V-type proton ATPase subunit F (Atp6v1f) in Rattus norvegicus

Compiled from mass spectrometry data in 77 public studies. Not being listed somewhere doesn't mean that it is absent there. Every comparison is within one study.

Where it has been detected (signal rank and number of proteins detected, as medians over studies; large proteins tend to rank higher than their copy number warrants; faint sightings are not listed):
• cerebral cortex	rank 300 of 3900 (1 study)
• kidney tubules	rank 440 of 5900 (1 study)
• visual cortex	rank 260 of 1900 (1 study)
• cerebellum molecular layer	rank 470 of 5100 (1 study)
• kidney	rank 470 of 4000 (6 studies, 390 to 1100)
• cerebellar white matter	rank 540 of 4900 (1 study)
• glomerulus	rank 790 of 6200 (1 study)
• brain	rank 570 of 3100 (8 studies, middle half 430 to 630)
• nucleus accumbens	rank 800 of 5900 (2 studies, 570 to 1000)
• hippocampus	rank 720 of 4200 (10 studies, middle half 600 to 830)
• medial amygdala	rank 780 of 4500 (1 study)
• NR8383 cells	rank 810 of 3700 (2 studies, 560 to 1100)
• trigeminal ganglion	rank 940 of 4800 (1 study)
• spinal cord	rank 1000 of 5500 (4 studies, 380 to 1500)
• spinal dorsal horn	rank 580 of 1700 (1 study)
• neocortex	rank 810 of 3300 (1 study)
• cortical neurons	rank 810 of 3300 (2 studies, 480 to 1100)
• medial prefrontal cortex	rank 990 of 4500 (1 study)
• urine	rank 660 of 1900 (1 study)
• NR8383 macrophages	rank 550 of 1300 (1 study)
• atrial cardiomyocytes	rank 1000 of 4400 (1 study)
• bone marrow mesenchymal stromal cells	rank 1300 of 7300 (1 study)
• retina	rank 430 of 690 (1 study)
• INS-1 832/13 cells	rank 1000 of 3200 (1 study)
• spleen	rank 1000 of 2600 (1 study)
• oligodendrocyte precursor cells	rank 1200 of 3400 (1 study)
• PC12 cells	rank 1400 of 3600 (3 studies, 1200 to 1600)
• testis	rank 1400 of 3000 (4 studies, 1000 to 2300)
• prostate	rank 1600 of 3900 (1 study)
• lateral septum	rank 1600 of 3800 (1 study)
• cardiac fibroblasts	rank 1400 of 2800 (1 study)
• cardiomyocytes	rank 1700 of 4000 (3 studies, 1700 to 3200)
• skeletal muscle	rank 1200 of 1700 (1 study)
• heart left ventricle	rank 1700 of 3600 (2 studies, 1300 to 2000)
• frontal cortex	rank 2200 of 5800 (2 studies, 370 to 4100)
• neurointermediate lobe of pituitary	rank 2600 of 7400 (2 studies, 2200 to 2900)
• left ventricle	rank 2300 of 5400 (1 study)
• heart	rank 2100 of 4200 (7 studies, 1000 to 2900)
• right atrium	rank 2600 of 5700 (1 study)
• INS-1 cells	rank 2500 of 5000 (1 study)
• liver	rank 2200 of 3500 (5 studies, 1000 to 2800)
• lung	rank 2700 of 5100 (3 studies, 1300 to 5800)
• right ventricle	rank 2800 of 5300 (1 study)
• left atrium	rank 3000 of 5600 (1 study)
• INS-1E cells	rank 3500 of 6300 (2 studies, 970 to 6100)

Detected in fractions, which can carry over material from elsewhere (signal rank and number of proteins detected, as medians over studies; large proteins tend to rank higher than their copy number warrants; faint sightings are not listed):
• brain, synaptic vesicles	rank 85 of 2300 (2 studies, 55 to 120)
• striatum, membranes	rank 450 of 2400 (1 study)
• prefrontal cortex, synaptosomes	rank 400 of 1800 (1 study)
• cultured neurons, membranes	rank 620 of 2300 (1 study)
• hippocampus, synaptosomes	rank 620 of 2100 (1 study)

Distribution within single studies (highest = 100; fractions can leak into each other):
• brain 100, kidney 52, testis 11, spleen 9, down to liver 5
• kidney 100, testis 32, lung 22, skeletal muscle 8

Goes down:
• membrane-enriched fraction of rat L6 myoblast cell line differentiated into myotubes; 7-day myotubes vs undifferentiated myoblasts: 1.4x (n=3)

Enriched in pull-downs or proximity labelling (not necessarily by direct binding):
• anti-AKAP2 immunoprecipitations from primary rat cardiac fibroblasts; AKAP2 immunoprecipitation vs control IgG: quantified only in AKAP2 IP (n=3)

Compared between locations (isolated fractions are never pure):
• Rattus norvegicus brain; synaptic vesicle fraction vs synaptosome fraction: 7.7x higher (n=3)
• Rattus norvegicus; brain vs liver: quantified only in brain (n=3)
• Rattus norvegicus INS-1E cells; membrane fraction vs total lysate: 1.9x higher (n=3)
• Rattus norvegicus INS-1E cells; nucleus vs total lysate: 1.9x higher (n=3)
• Rattus norvegicus; kidney vs lung: 8.7x higher (n=8, technical repeats)
• Rattus norvegicus; kidney vs liver: quantified only in kidney (n=3)
• Rattus norvegicus; tubules vs glomeruli, after ex vivo perifusion: 2.7x higher (n=3)
• Rattus norvegicus; liver vs brain: 20x lower (n=8, technical repeats)
• Rattus norvegicus; lung vs kidney: 4.7x lower (n=4)
• Rattus norvegicus; leg muscle vs kidney: 12x lower (n=4)
• Rattus norvegicus; testis vs liver, both fresh frozen: 2x higher (n=4)
• Rattus norvegicus; testis vs kidney: 2.9x lower (n=4)